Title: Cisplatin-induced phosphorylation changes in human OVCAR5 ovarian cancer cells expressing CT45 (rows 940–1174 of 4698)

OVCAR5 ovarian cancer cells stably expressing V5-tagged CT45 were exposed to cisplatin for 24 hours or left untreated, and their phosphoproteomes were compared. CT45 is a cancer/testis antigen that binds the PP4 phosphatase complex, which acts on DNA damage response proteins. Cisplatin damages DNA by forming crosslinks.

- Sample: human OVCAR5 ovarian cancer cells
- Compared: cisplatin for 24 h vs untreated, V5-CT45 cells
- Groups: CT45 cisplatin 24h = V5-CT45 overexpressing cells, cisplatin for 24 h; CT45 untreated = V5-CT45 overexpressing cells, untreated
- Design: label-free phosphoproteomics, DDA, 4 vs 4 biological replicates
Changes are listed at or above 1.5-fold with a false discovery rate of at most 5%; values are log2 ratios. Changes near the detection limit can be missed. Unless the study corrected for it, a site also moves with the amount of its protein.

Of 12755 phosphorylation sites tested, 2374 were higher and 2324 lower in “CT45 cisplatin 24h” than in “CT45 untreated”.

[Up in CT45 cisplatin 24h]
Symbol	Residue	Accession	Protein name	Log2 fold change	Replicates agreeing
CTNNA1	S652	P35221	Catenin alpha-1	+2.2	3/3
SNRNP27	T60	Q8WVK2	U4/U6.U5 small nuclear ribonucleoprotein 27 kDa protein	+2.2	3/3
CDK13	S400	Q14004	Cyclin-dependent kinase 13	+2.2	4/4
ABLIM1	S367	O14639	Actin-binding LIM protein 1	+2.2	3/3
SRSF7	S233	Q16629	Serine/arginine-rich splicing factor 7	+2.2	4/4
SRCAP	S568	Q6ZRS2	Helicase SRCAP	+2.2	4/4
CDC42EP4	S138	Q9H3Q1	Cdc42 effector protein 4	+2.2	4/4
MKI67	T2352	P46013	Proliferation marker protein Ki-67	+2.2	4/4
NUSAP1	S352	Q9BXS6	Nucleolar and spindle-associated protein 1	+2.2	4/4
TRIP12	T1032	Q14669	E3 ubiquitin-protein ligase TRIP12	+2.2	3/3
CMTR1	S31	Q8N1G2	Cap-specific mRNA (nucleoside-2'-O-)-methyltransferase 1	+2.2	4/4
TJP3	S327	O95049	Tight junction protein ZO-3	+2.2	4/4
SRCAP	S562	Q6ZRS2	Helicase SRCAP	+2.2	3/3
PKP4	S515	Q99569	Plakophilin-4	+2.1	4/4
SON	S1950	P18583	Protein SON	+2.1	4/4
RETREG3	S360	Q86VR2	Reticulophagy regulator 3	+2.1	4/4
PTPN12	S603 and/or S606	Q05209	Tyrosine-protein phosphatase non-receptor type 12	+2.1	4/4
TRIM24	S771	O15164	Transcription intermediary factor 1-alpha	+2.1	4/4
ZC3H13	S372	Q5T200	Zinc finger CCCH domain-containing protein 13	+2.1	4/4
SRSF2	S208	Q01130	Serine/arginine-rich splicing factor 2	+2.1	4/4
DNAJC1	S479	Q96KC8	DnaJ homolog subfamily C member 1	+2.1	4/4
BRPF3	S962	Q9ULD4	Bromodomain and PHD finger-containing protein 3	+2.1	4/4
BRPF3	S965	Q9ULD4	Bromodomain and PHD finger-containing protein 3	+2.1	4/4
USP10	S211	Q14694	Ubiquitin carboxyl-terminal hydrolase 10	+2.1	4/4
BRWD1	S1793	Q9NSI6	Bromodomain and WD repeat-containing protein 1	+2.1	4/4
NACA	T2022	E9PAV3	Nascent polypeptide-associated complex subunit alpha, muscle-specific form	+2.1	3/3
IRS1	T446	P35568	Insulin receptor substrate 1	+2.1	4/4
SETD2	S754	Q9BYW2	Histone-lysine N-methyltransferase SETD2	+2.1	3/3
EML4	T897	Q9HC35	Echinoderm microtubule-associated protein-like 4	+2.1	4/4
MUS81	S95	Q96NY9	Structure-specific endonuclease subunit MUS81	+2.1	4/4
HDGFL2	S370	Q7Z4V5	Hepatoma-derived growth factor-related protein 2	+2.1	4/4
LEO1	S277	Q8WVC0	RNA polymerase-associated protein LEO1	+2.1	4/4
ANK3	S913 and/or S916	Q12955	Ankyrin-3	+2.1	2/2
RETREG2	S283	Q8NC44	Reticulophagy regulator 2	+2.1	3/3
IRS1	S636	P35568	Insulin receptor substrate 1	+2.1	4/4
BMS1	S624	Q14692	Ribosome biogenesis protein BMS1 homolog	+2.1	3/3
MED12	S700	Q93074	Mediator of RNA polymerase II transcription subunit 12	+2.1	4/4
PPP2R5A	S41	Q15172	Serine/threonine-protein phosphatase 2A 56 kDa regulatory subunit alpha isoform	+2.1	4/4
UBE2O	S87 and/or S89	Q9C0C9	(E3-independent) E2 ubiquitin-conjugating enzyme	+2.1	4/4
NUMA1	S1792	Q14980	Nuclear mitotic apparatus protein 1	+2.1	4/4
BCL9L	S959	Q86UU0	B-cell CLL/lymphoma 9-like protein	+2.1	4/4
NIPBL	T592	Q6KC79	Nipped-B-like protein	+2.1	4/4
EIF4B	S422	P23588	Eukaryotic translation initiation factor 4B	+2.1	4/4
ARHGAP29	S572	Q52LW3	Rho GTPase-activating protein 29	+2.1	3/3
HNRNPUL2	S168	Q1KMD3	Heterogeneous nuclear ribonucleoprotein U-like protein 2	+2.1	3/3
TJP1	S337	Q07157	Tight junction protein 1	+2.1	4/4
OSBPL10	S57	Q9BXB5	Oxysterol-binding protein-related protein 10	+2.1	4/4
TANC1	S67	Q9C0D5	Protein TANC1	+2.1	3/3
MTCL1	T1806	Q9Y4B5	Microtubule cross-linking factor 1	+2.1	2/2
DNAJC1	S480	Q96KC8	DnaJ homolog subfamily C member 1	+2.1	4/4
ARHGAP5	S1173	Q13017	Rho GTPase-activating protein 5	+2.1	4/4
PRRC2A	S1085	P48634	Protein PRRC2A	+2.1	4/4
LIG1	S114	P18858	DNA ligase 1	+2.1	4/4
DNM1	S778	Q05193	Dynamin-1	+2.1	4/4
CHD9	S1472	Q3L8U1	Chromodomain-helicase-DNA-binding protein 9	+2.1	4/4
ZNF217	S441	O75362	Zinc finger protein 217	+2.1	4/4
ZC3HAV1	T273	Q7Z2W4	Zinc finger CCCH-type antiviral protein 1	+2.1	4/4
KTN1	S79	Q86UP2	Kinectin	+2.1	4/4
PWWP2A	S116 and/or S119	Q96N64	PWWP domain-containing protein 2A	+2.1	4/4
NCOR1	S172	O75376	Nuclear receptor corepressor 1	+2.1	4/4
WNK1	S2011	Q9H4A3	Serine/threonine-protein kinase WNK1	+2.1	4/4
BCLAF1	S183	Q9NYF8	Bcl-2-associated transcription factor 1	+2.1	4/4
MICALL2	S712	Q8IY33	MICAL-like protein 2	+2.1	4/4
C2CD5	S662	Q86YS7	C2 domain-containing protein 5	+2.0	4/4
PHF6	S138	Q8IWS0	PHD finger protein 6	+2.0	4/4
GTSE1	S599	Q9NYZ3	G2 and S phase-expressed protein 1	+2.0	4/4
TJP1	S329	Q07157	Tight junction protein 1	+2.0	3/3
NUMA1	S1800	Q14980	Nuclear mitotic apparatus protein 1	+2.0	4/4
NHERF1	T293	O14745	Na(+)/H(+) exchange regulatory cofactor NHE-RF1	+2.0	4/4
LARP4B	S599	Q92615	La-related protein 4B	+2.0	2/2
GYS1	S731	P13807	Glycogen [starch] synthase, muscle	+2.0	4/4
SAP30L	T92	Q9HAJ7	Histone deacetylase complex subunit SAP30L	+2.0	4/4

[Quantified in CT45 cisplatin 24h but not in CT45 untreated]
Gene name	Residue	Accession	Protein	Replicates detected
PLEKHA7	S363	Q6IQ23	Pleckstrin homology domain-containing family A member 7	4/4
TJP3	T344	O95049	Tight junction protein ZO-3	4/4
PDCD4	S78	Q53EL6	Programmed cell death protein 4	4/4
CRTC2	S86 and/or S90	Q53ET0	CREB-regulated transcription coactivator 2	4/4
NOL4L	T127	Q96MY1	Nucleolar protein 4-like	4/4
PACC1	S53	Q9H813	Proton-activated chloride channel	4/4
EEF2K	S477	O00418	Eukaryotic elongation factor 2 kinase	4/4
CEP41	S96	Q9BYV8	Centrosomal protein of 41 kDa	4/4
ATOSB	S254 and/or S255	Q7L5A3	Atos homolog protein B	4/4
NDRG1	T328	Q92597	Protein NDRG1	4/4
OCLN	S310	Q16625	Occludin	4/4
ZNF574	S717 and/or S728	Q6ZN55	Zinc finger protein 574	4/4
MED19	T192	A0JLT2	Mediator of RNA polymerase II transcription subunit 19	4/4
NUMA1	S1225	Q14980	Nuclear mitotic apparatus protein 1	4/4
PALM3	S72	A6NDB9	Paralemmin-3	4/4
RIF1	S1613	Q5UIP0	Telomere-associated protein RIF1	4/4
NAA10	S189	P41227	N-alpha-acetyltransferase 10	4/4
RPL29	S142	P47914	Large ribosomal subunit protein eL29	4/4
CLIP2	S27	Q9UDT6	CAP-Gly domain-containing linker protein 2	4/4
ZC3HAV1	S271	Q7Z2W4	Zinc finger CCCH-type antiviral protein 1	4/4
BCL2L13	S298	Q9BXK5	Bcl-2-like protein 13	4/4
GKAP1	S27	Q5VSY0	G kinase-anchoring protein 1	4/4
GKAP1	S25	Q5VSY0	G kinase-anchoring protein 1	4/4
TNFRSF21	S525	O75509	Tumor necrosis factor receptor superfamily member 21	4/4
CCDC82	S220	Q8N4S0	Coiled-coil domain-containing protein 82	4/4
CCDC82	S219	Q8N4S0	Coiled-coil domain-containing protein 82	4/4
SRRM2	S1598	Q9UQ35	Serine/arginine repetitive matrix protein 2	4/4
SHROOM3	S816 and/or S819	Q8TF72	Protein Shroom3	4/4
TNFRSF21	S521	O75509	Tumor necrosis factor receptor superfamily member 21	4/4
ATR	S435	Q13535	Serine/threonine-protein kinase ATR	4/4
DEPDC5	S503	O75140	GATOR1 complex protein DEPDC5	4/4
PKP4	S327	Q99569	Plakophilin-4	4/4
RPRD2	S976	Q5VT52	Regulation of nuclear pre-mRNA domain-containing protein 2	4/4
ZC3H18	S53	Q86VM9	Zinc finger CCCH domain-containing protein 18	4/4
DDX17	S675	Q92841	Probable ATP-dependent RNA helicase DDX17	4/4
AKAP11	S288	Q9UKA4	A-kinase anchor protein 11	4/4
CLK1	T138	P49759	Dual specificity protein kinase CLK1	4/4
KIF5B	S819	P33176	Kinesin-1 heavy chain	4/4
POLR2A	S1871	A0A0C4DGZ0	DNA-directed RNA polymerase II subunit RPB1	4/4
TNK1	S519	Q13470	Non-receptor tyrosine-protein kinase TNK1	4/4
ALKBH5	S69	Q6P6C2	RNA demethylase ALKBH5	4/4
C6orf132	T66 and/or T68	Q5T0Z8	Uncharacterized protein C6orf132	4/4
ZNF428	T108	Q96B54	Zinc finger protein 428	4/4
ULK1	S719	O75385	Serine/threonine-protein kinase ULK1	4/4
INPP5J	S990 and/or S992	Q15735	Phosphatidylinositol 4,5-bisphosphate 5-phosphatase A	4/4
MAP2	T1616 and/or T1619	P11137	Microtubule-associated protein 2	4/4
CDK14	T64	O94921	Cyclin-dependent kinase 14	4/4
SPIRE2	S507	Q8WWL2	Protein spire homolog 2	4/4
GON4L	S1896	Q3T8J9	GON-4-like protein	4/4
MAP4K4	S715	O95819	Mitogen-activated protein kinase kinase kinase kinase 4	4/4
FZD6	S624	O60353	Frizzled-6	4/4
CDC25C	S17	P30307	M-phase inducer phosphatase 3	4/4
ABL1	T814	P00519	Tyrosine-protein kinase ABL1	4/4
MAFF	T143	Q9ULX9	Transcription factor MafF	4/4
DMAC1	T31	Q96GE9	Distal membrane-arm assembly complex protein 1	4/4
HNRNPLL	S35	Q8WVV9	Heterogeneous nuclear ribonucleoprotein L-like	4/4
UTP20	S1734	O75691	Small subunit processome component 20 homolog	4/4
UIMC1	S547	Q96RL1	BRCA1-A complex subunit RAP80	4/4
EP300/CREBBP	S2326	Q09472	Histone acetyltransferase p300	4/4
KAZN	S346	Q674X7	Kazrin	4/4
CHD1	S1096 and/or S1098	O14646	Chromodomain-helicase-DNA-binding protein 1	4/4
CAMSAP3	S363	Q9P1Y5	Calmodulin-regulated spectrin-associated protein 3	4/4
VPS37A	S18	Q8NEZ2	Vacuolar protein sorting-associated protein 37A	4/4
SON	S278	P18583	Protein SON	4/4
BAIAP2	T348	Q9UQB8	BAR/IMD domain-containing adapter protein 2	4/4
EEF1B2	T93	P24534	Elongation factor 1-beta	4/4
KDM5A	S1330 and/or S1331	P29375	Lysine-specific demethylase 5A	4/4
DOCK7	T186	Q96N67	Dedicator of cytokinesis protein 7	4/4
KAZN	S352	Q674X7	Kazrin	4/4
SRRM2	S1552	Q9UQ35	Serine/arginine repetitive matrix protein 2	4/4
PACC1	S54	Q9H813	Proton-activated chloride channel	4/4
RAPH1	S853 and/or S856	Q70E73	Ras-associated and pleckstrin homology domains-containing protein 1	4/4
CIC	S2311	Q96RK0	Protein capicua homolog	4/4

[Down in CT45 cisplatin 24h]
Gene name	Site	Accession	Protein	Log2 fold change	Replicates agreeing
SON	S154	P18583	Protein SON	-1.8	2/2
DDX50	S113	Q9BQ39	ATP-dependent RNA helicase DDX50	-1.8	3/3
FAM83H	S785	Q6ZRV2	Protein FAM83H	-1.8	4/4
REPS1	S562	Q96D71	RalBP1-associated Eps domain-containing protein 1	-1.8	4/4
TRA2B	S215	P62995	Transformer-2 protein homolog beta	-1.8	2/2
OCLN	S369	Q16625	Occludin	-1.8	4/4
ATAD2	S1302	Q6PL18	ATPase family AAA domain-containing protein 2	-1.8	4/4
PTDSS1	S442	P48651	Phosphatidylserine synthase 1	-1.8	4/4
IRS2	S1100	Q9Y4H2	Insulin receptor substrate 2	-1.8	4/4
RPS6KA1/RPS6KA3/RPS6KA6	S221	Q15418	Ribosomal protein S6 kinase alpha-1	-1.8	4/4
ARHGEF10	S379	O15013	Rho guanine nucleotide exchange factor 10	-1.8	4/4
PAK4	S474	O96013	Serine/threonine-protein kinase PAK 4	-1.8	4/4
PPHLN1	S110	Q8NEY8	Periphilin-1	-1.8	4/4
CCNT2	S549	O60583	Cyclin-T2	-1.8	3/3
MOV10	S969	Q9HCE1	Helicase MOV-10	-1.8	2/2
SAMD1	S399	Q6SPF0	Sterile alpha motif domain-containing protein 1	-1.8	3/3
NEDD4L	S448	Q96PU5	E3 ubiquitin-protein ligase NEDD4-like	-1.8	4/4
FLNA	S2180	P21333	Filamin-A	-1.8	4/4
HELLS	S503	Q9NRZ9	Lymphoid-specific helicase	-1.8	2/2
DCAF1	S1000	Q9Y4B6	DDB1- and CUL4-associated factor 1	-1.8	3/3
RRBP1	T275	Q9P2E9	Ribosome-binding protein 1	-1.8	4/4
JADE1	S743	Q6IE81	Protein Jade-1	-1.8	4/4
CWC25	S218	Q9NXE8	Pre-mRNA-splicing factor CWC25 homolog	-1.8	4/4
SLC4A2	S443	P04920	Anion exchange protein 2	-1.8	4/4
CEBPZ	S973	Q03701	CCAAT/enhancer-binding protein zeta	-1.8	2/2
GGCX	S7	P38435	Vitamin K-dependent gamma-carboxylase	-1.8	2/2
FHOD1	S573	Q9Y613	FH1/FH2 domain-containing protein 1	-1.8	3/3
SAPCD2	S276	Q86UD0	Suppressor APC domain-containing protein 2	-1.8	3/3
RCHY1	S257	Q96PM5	RING finger and CHY zinc finger domain-containing protein 1	-1.8	4/4
UBR7	S265	Q8N806	Putative E3 ubiquitin-protein ligase UBR7	-1.8	4/4
UQCRC1	S159	P31930	Cytochrome b-c1 complex subunit 1, mitochondrial	-1.8	2/2
PHACTR4	S270	Q8IZ21	Phosphatase and actin regulator 4	-1.8	4/4
TJP1	S1579	Q07157	Tight junction protein 1	-1.8	4/4
BRAF	S365	P15056	Serine/threonine-protein kinase B-raf	-1.8	4/4
EGFR	S1166	P00533	Epidermal growth factor receptor	-1.8	4/4
USP33	S439	Q8TEY7	Ubiquitin carboxyl-terminal hydrolase 33	-1.8	4/4
RPS7	T121	P62081	Small ribosomal subunit protein eS7	-1.8	2/2
RNF25	S450	Q96BH1	E3 ubiquitin-protein ligase RNF25	-1.8	4/4
LENG1	S59	Q96BZ8	Leukocyte receptor cluster member 1	-1.8	3/3
TRIP12	S1036	Q14669	E3 ubiquitin-protein ligase TRIP12	-1.7	3/3
RBBP5	S441	Q15291	Retinoblastoma-binding protein 5	-1.7	3/3
ARFGAP2	S368	Q8N6H7	ADP-ribosylation factor GTPase-activating protein 2	-1.7	3/3
ITPR3	S1832	Q14573	Inositol 1,4,5-trisphosphate-gated calcium channel ITPR3	-1.7	4/4
POM121C/POM121	S358	A8CG34	Nuclear envelope pore membrane protein POM 121C	-1.7	4/4
VPS8	S1338	Q8N3P4	Vacuolar protein sorting-associated protein 8 homolog	-1.7	3/3
PKP2	S650	Q99959	Plakophilin-2	-1.7	4/4
SCAMP2	S319	O15127	Secretory carrier-associated membrane protein 2	-1.7	4/4
PEX14	S282	O75381	Peroxisomal membrane protein PEX14	-1.7	4/4
GSK3B	S25	P49841	Glycogen synthase kinase-3 beta	-1.7	2/2
ERBIN	S1286	Q96RT1	Erbin	-1.7	2/2
CENPE	S2639	Q02224	Centromere-associated protein E	-1.7	2/2
EML3	S176	Q32P44	Echinoderm microtubule-associated protein-like 3	-1.7	3/3
ZNF800	S317	Q2TB10	Zinc finger protein 800	-1.7	4/4
EI24	S320	O14681	Etoposide-induced protein 2.4 homolog	-1.7	2/2
KIF11	T926	P52732	Kinesin-like protein KIF11	-1.7	2/2
SH3GL1	S288	Q99961	Endophilin-A2	-1.7	2/2
RBM42	S171	Q9BTD8	RNA-binding protein 42	-1.7	2/2
ADNP	S98	Q9H2P0	Activity-dependent neuroprotector homeobox protein	-1.7	4/4
MEX3D	S176	Q86XN8	RNA-binding protein MEX3D	-1.7	4/4
HNRNPA2B1	S85	P22626	Heterogeneous nuclear ribonucleoproteins A2/B1	-1.7	4/4
CSTF2	S310	P33240	Cleavage stimulation factor subunit 2	-1.7	2/2
ZMYND8	S406	Q9ULU4	MYND-type zinc finger-containing chromatin reader ZMYND8	-1.7	4/4
USP5	S783	P45974	Ubiquitin carboxyl-terminal hydrolase 5	-1.7	2/2
HUWE1	S3373	Q7Z6Z7	E3 ubiquitin-protein ligase HUWE1	-1.7	4/4
WASHC2C	S996	Q9Y4E1	WASH complex subunit 2C	-1.7	4/4
SETX	S956	Q7Z333	Probable helicase senataxin	-1.7	3/3
OXR1	S526	Q8N573	Oxidation resistance protein 1	-1.7	3/3
FBL	S124	P22087	rRNA 2'-O-methyltransferase fibrillarin	-1.7	4/4
FLNA	S1459	P21333	Filamin-A	-1.7	4/4
DOT1L	S1104	Q8TEK3	Histone-lysine N-methyltransferase, H3 lysine-79 specific	-1.7	4/4
GOLGA4	S71	Q13439	Golgin subfamily A member 4	-1.7	4/4
LAD1	S177	O00515	Ladinin-1	-1.7	3/3
EP400	S736	Q96L91	E1A-binding protein p400	-1.7	4/4

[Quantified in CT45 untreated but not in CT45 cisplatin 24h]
Gene	Site	Protein id	Protein name	Replicates detected
MTFR1L	S261	Q9H019	Mitochondrial fission regulator 1-like	4/4
RRP12	T94	Q5JTH9	RRP12-like protein	4/4
FBXO30	S106	Q8TB52	F-box only protein 30	4/4
SUPT16H	S650	Q9Y5B9	FACT complex subunit SPT16	4/4
MYC/MYCN	T73	P01106	Myc proto-oncogene protein	4/4
RETREG3	S26	Q86VR2	Reticulophagy regulator 3	4/4
CDCA3	S94	Q99618	Cell division cycle-associated protein 3	4/4
RALGPS2	S37	Q86X27	Ras-specific guanine nucleotide-releasing factor RalGPS2	4/4
TBC1D15	S201	Q8TC07	TBC1 domain family member 15	4/4
CEP170B	S1040	Q9Y4F5	Centrosomal protein of 170 kDa protein B	4/4
HSPB1	S15	P04792	Heat shock protein beta-1	4/4
EIF4ENIF1	S301	Q9NRA8	Eukaryotic translation initiation factor 4E transporter	4/4
RASA3	S818	Q14644	Ras GTPase-activating protein 3	4/4
NR2C2	S46	P49116	Nuclear receptor subfamily 2 group C member 2	4/4
VTI1B	S138	Q9UEU0	Vesicle transport through interaction with t-SNAREs homolog 1B	4/4
ANKRD11	S276	Q6UB99	Ankyrin repeat domain-containing protein 11	4/4
VIM	S420	P08670	Vimentin	4/4